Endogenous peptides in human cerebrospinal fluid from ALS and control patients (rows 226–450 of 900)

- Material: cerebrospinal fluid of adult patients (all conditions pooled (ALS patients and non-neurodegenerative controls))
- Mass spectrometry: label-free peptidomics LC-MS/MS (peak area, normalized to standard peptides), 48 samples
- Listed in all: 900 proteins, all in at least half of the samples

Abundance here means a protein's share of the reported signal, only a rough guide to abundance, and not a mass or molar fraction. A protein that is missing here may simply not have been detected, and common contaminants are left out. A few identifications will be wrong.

- IGHG2, Immunoglobulin heavy constant gamma 2 [P01859] | 64 ppm
- ANGPTL2, Angiopoietin-related protein 2 [Q9UKU9] | 64 ppm
- SEMA3B, Semaphorin-3B [Q13214] | 63 ppm
- GAL3ST3, Galactose-3-O-sulfotransferase 3 [Q96A11] | 63 ppm, found in 47 of 48
- CHST7, Carbohydrate sulfotransferase 7 [Q9NS84] | 61 ppm
- LTBP2, Latent-transforming growth factor beta-binding protein 2 [Q14767] | 61 ppm
- MT3, Metallothionein-3 [P25713] | 61 ppm
- GC, Vitamin D-binding protein [P02774] | 60 ppm
- SORL1, Sortilin-related receptor [Q92673] | 60 ppm
- MAPT, Microtubule-associated protein tau [P10636] | 59 ppm
- GLG1, Golgi apparatus protein 1 [Q92896] | 58 ppm
- ADAM17, Disintegrin and metalloproteinase domain-containing protein 17 [P78536] | 58 ppm
- HBB, Hemoglobin subunit beta [P68871] | 58 ppm
- CFH, Complement factor H [P08603] | 57 ppm
- PRELP, Prolargin [P51888] | 56 ppm
- ALDOA, Fructose-bisphosphate aldolase A [P04075] | 54 ppm
- C7, Complement component C7 [P10643] | 54 ppm
- NDRG2, Protein NDRG2 [Q9UN36] | 54 ppm
- H1-4, Histone H1.4 [P10412] | 53 ppm
- IFI27L2, Interferon alpha-inducible protein 27-like protein 2 [Q9H2X8] | 52 ppm
- NTRK2, BDNF/NT-3 growth factors receptor [Q16620] | 52 ppm
- COA3, Cytochrome c oxidase assembly factor 3 homolog, mitochondrial [Q9Y2R0] | 52 ppm
- CRTAC1, Cartilage acidic protein 1 [Q9NQ79] | 52 ppm
- MAG, Myelin-associated glycoprotein [P20916] | 52 ppm
- ATP1A3, Sodium/potassium-transporting ATPase subunit alpha-3 [P13637] | 52 ppm
- SQSTM1, Sequestosome-1 [Q13501] | 51 ppm
- ADAM9, Disintegrin and metalloproteinase domain-containing protein 9 [Q13443] | 51 ppm
- ENSA, Alpha-endosulfine [O43768] | 51 ppm
- TAC1, Protachykinin-1 [P20366] | 50 ppm
- IGFBP4, Insulin-like growth factor-binding protein 4 [P22692] | 50 ppm
- TRH, Pro-thyrotropin-releasing hormone [P20396] | 50 ppm
- IGHG3, Immunoglobulin heavy constant gamma 3 [P01860] | 50 ppm
- NEFM, Neurofilament medium polypeptide [P07197] | 49 ppm
- NPDC1, Neural proliferation differentiation and control protein 1 [Q9NQX5] | 49 ppm
- VCAM1, Vascular cell adhesion protein 1 [P19320] | 48 ppm
- HCN1, Potassium/sodium hyperpolarization-activated cyclic nucleotide-gated channel 1 [O60741] | 48 ppm
- ADGRB3, Adhesion G protein-coupled receptor B3 [O60242] | 47 ppm
- NOTCH2, Neurogenic locus notch homolog protein 2 [Q04721] | 47 ppm
- SLIT1, Slit homolog 1 protein [O75093] | 45 ppm
- SLC39A10, Zinc transporter ZIP10 [Q9ULF5] | 45 ppm
- CHADL, Chondroadherin-like protein [Q6NUI6] | 45 ppm
- HSP90B1, Endoplasmin [P14625] | 44 ppm
- B4GAT1, Beta-1,4-glucuronyltransferase 1 [O43505] | 44 ppm
- TGOLN2, Trans-Golgi network integral membrane protein 2 [O43493] | 44 ppm
- ADAMTS4, A disintegrin and metalloproteinase with thrombospondin motifs 4 [O75173] | 44 ppm
- SLC38A10, Solute carrier family 38 member 10 [Q9HBR0] | 44 ppm
- SMIM13, Small integral membrane protein 13 [P0DJ93] | 44 ppm
- FXYD5, FXYD domain-containing ion transport regulator 5 [Q96DB9] | 43 ppm
- NFASC, Neurofascin [O94856] | 43 ppm
- CDH11, Cadherin-11 [P55287] | 43 ppm
- DBI, Acyl-CoA-binding protein [P07108] | 42 ppm
- COX6B1, Cytochrome c oxidase subunit 6B1 [P14854] | 41 ppm
- CANX, Calnexin [P27824] | 41 ppm
- HLA-C, HLA class I histocompatibility antigen, C alpha chain [P10321] | 41 ppm
- ADAM22, Disintegrin and metalloproteinase domain-containing protein 22 [Q9P0K1] | 40 ppm
- RNASE4, Ribonuclease 4 [P34096] | 40 ppm
- FBLN1, Fibulin-1 [P23142] | 40 ppm
- PCSK6, Proprotein convertase subtilisin/kexin type 6 [P29122] | 40 ppm
- SHISA9, Protein shisa-9 [B4DS77] | 39 ppm
- ADAM28, Disintegrin and metalloproteinase domain-containing protein 28 [Q9UKQ2] | 38 ppm
- COL1A1, Collagen alpha-1(I) chain [P02452] | 38 ppm
- PROS1, Vitamin K-dependent protein S [P07225] | 38 ppm
- FSTL4, Follistatin-related protein 4 [Q6MZW2] | 37 ppm
- MCAM, Cell surface glycoprotein MUC18 [P43121] | 36 ppm
- SERPIND1, Heparin cofactor 2 [P05546] | 36 ppm
- VSNL1, Visinin-like protein 1 [P62760] | 36 ppm
- ACTG2, Actin, gamma-enteric smooth muscle [P63267] | 35 ppm
- HSP90AB1, Heat shock protein HSP 90-beta [P08238] | 33 ppm
- C5, Complement C5 [P01031] | 33 ppm
- PLD5, Inactive phospholipase D5 [Q8N7P1] | 33 ppm
- PLXNB2, Plexin-B2 [O15031] | 33 ppm
- HBA1, Hemoglobin subunit alpha [P69905] | 33 ppm
- PLD3, 5'-3' exonuclease PLD3 [Q8IV08] | 33 ppm
- CDH13, Cadherin-13 [P55290] | 33 ppm
- PRB2, Basic salivary proline-rich protein 2 [P02812] | 32 ppm, found in 45 of 48
- HBEGF, Proheparin-binding EGF-like growth factor [Q99075] | 31 ppm
- PCDH1, Protocadherin-1 [Q08174] | 31 ppm
- LINGO1, Leucine-rich repeat and immunoglobulin-like domain-containing nogo receptor-interacting protein 1 [Q96FE5] | 31 ppm
- L1CAM, Neural cell adhesion molecule L1 [P32004] | 31 ppm
- CTSD, Cathepsin D [P07339] | 31 ppm
- ORM1, Alpha-1-acid glycoprotein 1 [P02763] | 30 ppm
- DNM1, Dynamin-1 [Q05193] | 30 ppm
- ENO2, Gamma-enolase [P09104] | 30 ppm
- LGI3, Leucine-rich repeat LGI family member 3 [Q8N145] | 30 ppm
- B4GALNT4, N-acetyl-beta-glucosaminyl-glycoprotein 4-beta-N-acetylgalactosaminyltransferase 1 [Q76KP1] | 29 ppm
- IGF1, Insulin-like growth factor 1 [P05019] | 29 ppm
- AGA, N(4)-(beta-N-acetylglucosaminyl)-L-asparaginase [P20933] | 29 ppm
- CNTN2, Contactin-2 [Q02246] | 29 ppm
- NCAN, Neurocan core protein [O14594] | 28 ppm
- SGCE, Epsilon-sarcoglycan [O43556] | 28 ppm
- HYOU1, Hypoxia up-regulated protein 1 [Q9Y4L1] | 27 ppm
- SPINK6, Serine protease inhibitor Kazal-type 6 [Q6UWN8] | 27 ppm
- APLN, Apelin [Q9ULZ1] | 27 ppm
- NDUFB6, NADH dehydrogenase [ubiquinone] 1 beta subcomplex subunit 6 [O95139] | 27 ppm
- PTN, Pleiotrophin [P21246] | 27 ppm
- NID1, Nidogen-1 [P14543] | 27 ppm, found in 47 of 48
- AFM, Afamin [P43652] | 27 ppm
- SLC1A2, Excitatory amino acid transporter 2 [P43004] | 27 ppm
- SEZ6, Seizure protein 6 homolog [Q53EL9] | 26 ppm
- PIANP, PILR alpha-associated neural protein [Q8IYJ0] | 25 ppm
- ADAMTS1, A disintegrin and metalloproteinase with thrombospondin motifs 1 [Q9UHI8] | 25 ppm
- IGKV4-1, Immunoglobulin kappa variable 4-1 [P06312] | 25 ppm, found in 46 of 48
- FJX1, Four-jointed box protein 1 [Q86VR8] | 24 ppm
- RETREG2, Reticulophagy regulator 2 [Q8NC44] | 24 ppm
- IGKV3D-15, Immunoglobulin kappa variable 3D-15 [A0A087WSY6] | 24 ppm, found in 47 of 48
- IGKV1-17, Immunoglobulin kappa variable 1-17 [P01599] | 24 ppm
- CBLN1, Cerebellin-1 [P23435] | 23 ppm
- NXPH3, Neurexophilin-3 [O95157] | 23 ppm
- PDYN, Proenkephalin-B [P01213] | 23 ppm
- THSD4, Thrombospondin type-1 domain-containing protein 4 [Q6ZMP0] | 23 ppm
- C1S, Complement C1s subcomponent [P09871] | 23 ppm, found in 40 of 48
- IGKV2-28, Immunoglobulin kappa variable 2-28 [A0A075B6P5] | 23 ppm, found in 46 of 48
- APOC1, Apolipoprotein C-I [P02654] | 22 ppm
- TOMM70, Mitochondrial import receptor subunit TOM70 [O94826] | 22 ppm
- GGH, Gamma-glutamyl hydrolase [Q92820] | 22 ppm, found in 46 of 48
- GJA1, Gap junction alpha-1 protein [P17302] | 22 ppm
- NRXN1, Neurexin-1 [Q9ULB1] | 22 ppm
- PPPPP8 | 22 ppm
- CRIM1, Cysteine-rich motor neuron 1 protein [Q9NZV1] | 22 ppm
- SYT1, Synaptotagmin-1 [P21579] | 21 ppm
- IGF2R, Cation-independent mannose-6-phosphate receptor [P11717] | 21 ppm
- NXPH4, Neurexophilin-4 [O95158] | 21 ppm
- CFB, Complement factor B [P00751] | 21 ppm
- GPNMB, Transmembrane glycoprotein NMB [Q14956] | 21 ppm
- CADM2, Cell adhesion molecule 2 [Q8N3J6] | 21 ppm
- EFNB2, Ephrin-B2 [P52799] | 21 ppm
- PLXDC1, Plexin domain-containing protein 1 [Q8IUK5] | 21 ppm
- PEBP1, Phosphatidylethanolamine-binding protein 1 [P30086] | 21 ppm
- LTBP4, Latent-transforming growth factor beta-binding protein 4 [Q8N2S1] | 20 ppm
- MAP1B, Microtubule-associated protein 1B [P46821] | 20 ppm
- PLOD1, Procollagen-lysine,2-oxoglutarate 5-dioxygenase 1 [Q02809] | 20 ppm
- ATP6AP1, V-type proton ATPase subunit S1 [Q15904] | 20 ppm
- ANXA2, Annexin A2 [P07355] | 20 ppm
- SELENOP, Selenoprotein P [P49908] | 20 ppm
- MMRN2, Multimerin-2 [Q9H8L6] | 20 ppm
- SRGN, Serglycin [P10124] | 20 ppm
- NRCAM, Neuronal cell adhesion molecule [Q92823] | 20 ppm
- AGRN, Agrin [O00468] | 20 ppm
- PCDH8, Protocadherin-8 [O95206] | 19 ppm
- RELN, Reelin [P78509] | 19 ppm
- TNFRSF21, Tumor necrosis factor receptor superfamily member 21 [O75509] | 19 ppm
- TMEM178A, Transmembrane protein 178A [Q8NBL3] | 19 ppm
- SLPI, Antileukoproteinase [P03973] | 19 ppm
- KIT, Mast/stem cell growth factor receptor Kit [P10721] | 18 ppm, found in 47 of 48
- ANG, Angiogenin [P03950] | 18 ppm
- SPRN, Shadow of prion protein [Q5BIV9] | 18 ppm
- CSRP1, Cysteine and glycine-rich protein 1 [P21291] | 18 ppm
- EEF1A1, Elongation factor 1-alpha 1 [P68104] | 18 ppm
- SPOCK3, Testican-3 [Q9BQ16] | 18 ppm
- NOP56, Nucleolar protein 56 [O00567] | 17 ppm
- MCFD2, Multiple coagulation factor deficiency protein 2 [Q8NI22] | 17 ppm, found in 45 of 48
- DDR1, Epithelial discoidin domain-containing receptor 1 [Q08345] | 17 ppm
- IGSF8, Immunoglobulin superfamily member 8 [Q969P0] | 17 ppm
- LGALS3BP, Galectin-3-binding protein [Q08380] | 17 ppm
- FAM174A, Membrane protein FAM174A [Q8TBP5] | 17 ppm, found in 46 of 48
- S1PR1, Sphingosine 1-phosphate receptor 1 [P21453] | 17 ppm
- TAFA5, Chemokine-like protein TAFA-5 [Q7Z5A7] | 17 ppm
- MFAP2, Microfibrillar-associated protein 2 [P55001] | 17 ppm
- NPW, Neuropeptide W [Q8N729] | 16 ppm
- AKAP12, A-kinase anchor protein 12 [Q02952] | 16 ppm
- FLRT3, Leucine-rich repeat transmembrane protein FLRT3 [Q9NZU0] | 16 ppm
- CTSL, Procathepsin L [P07711] | 16 ppm
- MBP, Myelin basic protein [P02686] | 16 ppm
- UCHL1, Ubiquitin carboxyl-terminal hydrolase isozyme L1 [P09936] | 16 ppm
- APOL1, Apolipoprotein L1 [O14791] | 16 ppm, found in 46 of 48
- PBXIP1, Pre-B-cell leukemia transcription factor-interacting protein 1 [Q96AQ6] | 16 ppm
- ECM1, Extracellular matrix protein 1 [Q16610] | 16 ppm, found in 44 of 48
- CSF1R, Macrophage colony-stimulating factor 1 receptor [P07333] | 16 ppm
- SEZ6L2, Seizure 6-like protein 2 [Q6UXD5] | 16 ppm
- PPIA, Peptidyl-prolyl cis-trans isomerase A [P62937] | 15 ppm
- APOA2, Apolipoprotein A-II [P02652] | 15 ppm
- CRIPTO, Protein Cripto [P13385] | 15 ppm, found in 45 of 48
- EPDR1, Mammalian ependymin-related protein 1 [Q9UM22] | 15 ppm
- MARCKS, Myristoylated alanine-rich C-kinase substrate [P29966] | 15 ppm
- CP, Ceruloplasmin [P00450] | 15 ppm
- DNAJC5, DnaJ homolog subfamily C member 5 [Q9H3Z4] | 15 ppm
- PCOLCE, Procollagen C-endopeptidase enhancer 1 [Q15113] | 15 ppm
- MDK, Midkine [P21741] | 15 ppm
- SEMA7A, Semaphorin-7A [O75326] | 15 ppm
- EFNB1, Ephrin-B1 [P98172] | 15 ppm
- A2M, Alpha-2-macroglobulin [P01023] | 14 ppm
- EEF1A2, Elongation factor 1-alpha 2 [Q05639] | 14 ppm
- PTHLH, Parathyroid hormone-related protein [P12272] | 14 ppm
- EDN1, Endothelin-1 [P05305] | 14 ppm
- C1QTNF5, Complement C1q tumor necrosis factor-related protein 5 [Q9BXJ0] | 14 ppm
- ATP1B2, Sodium/potassium-transporting ATPase subunit beta-2 [P14415] | 14 ppm, found in 47 of 48
- MAP4, Microtubule-associated protein 4 [P27816] | 14 ppm
- SORCS2, VPS10 domain-containing receptor SorCS2 [Q96PQ0] | 14 ppm
- KCNMA1, Calcium-activated potassium channel subunit alpha-1 [Q12791] | 13 ppm
- RAC1, Ras-related C3 botulinum toxin substrate 1 [P63000] | 13 ppm
- SYT11, Synaptotagmin-11 [Q9BT88] | 13 ppm
- EPHA4, Ephrin type-A receptor 4 [P54764] | 13 ppm, found in 47 of 48
- HRG, Histidine-rich glycoprotein [P04196] | 13 ppm
- SELL, L-selectin [P14151] | 13 ppm
- TGFBI, Transforming growth factor-beta-induced protein ig-h3 [Q15582] | 13 ppm
- FAT1, Protocadherin Fat 1 [Q14517] | 13 ppm, found in 47 of 48
- AKAP11, A-kinase anchor protein 11 [Q9UKA4] | 13 ppm
- DAG1, Dystroglycan 1 [Q14118] | 13 ppm
- PRDX1, Peroxiredoxin-1 [Q06830] | 13 ppm
- SDF4, 45 kDa calcium-binding protein [Q9BRK5] | 13 ppm
- RBM12B, RNA-binding protein 12B [Q8IXT5] | 12 ppm
- PCDHGC3, Protocadherin gamma-C3 [Q9UN70] | 12 ppm
- IGLL1, Immunoglobulin lambda-like polypeptide 1 [P15814] | 12 ppm, found in 36 of 48
- F5, Coagulation factor V [P12259] | 12 ppm
- GAPDH, Glyceraldehyde-3-phosphate dehydrogenase [P04406] | 12 ppm
- SLC8A2, Sodium/calcium exchanger 2 [Q9UPR5] | 12 ppm
- HS6ST3, Heparan-sulfate 6-O-sulfotransferase 3 [Q8IZP7] | 12 ppm
- ST6GAL2, Beta-galactoside alpha-2,6-sialyltransferase 2 [Q96JF0] | 12 ppm
- ADAMTS3, A disintegrin and metalloproteinase with thrombospondin motifs 3 [O15072] | 12 ppm
- LY75, Lymphocyte antigen 75 [O60449] | 12 ppm
- MAPRE2, Microtubule-associated protein RP/EB family member 2 [Q15555] | 12 ppm
- NEFL, Neurofilament light polypeptide [P07196] | 12 ppm, found in 47 of 48
- SDC2, Syndecan-2 [P34741] | 12 ppm
- GDAP1, Ganglioside-induced differentiation-associated protein 1 [Q8TB36] | 12 ppm
- WFDC1, WAP four-disulfide core domain protein 1 [Q9HC57] | 12 ppm
- PLG, Plasminogen [P00747] | 12 ppm
- HLA-B, HLA class I histocompatibility antigen, B alpha chain [P01889] | 12 ppm, found in 46 of 48
- SOD3, Extracellular superoxide dismutase [Cu-Zn] [P08294] | 12 ppm, found in 46 of 48
- NDUFA3, NADH dehydrogenase [ubiquinone] 1 alpha subcomplex subunit 3 [O95167] | 11 ppm
- PRAP1, Proline-rich acidic protein 1 [Q96NZ9] | 11 ppm
- LRP4, Low-density lipoprotein receptor-related protein 4 [O75096] | 11 ppm
- BDNF, Neurotrophic factor BDNF precursor form [P23560] | 11 ppm, found in 47 of 48
- CALU, Calumenin [O43852] | 11 ppm
- EMID1, EMI domain-containing protein 1 [Q96A84] | 11 ppm
- NTM, Neurotrimin [Q9P121] | 11 ppm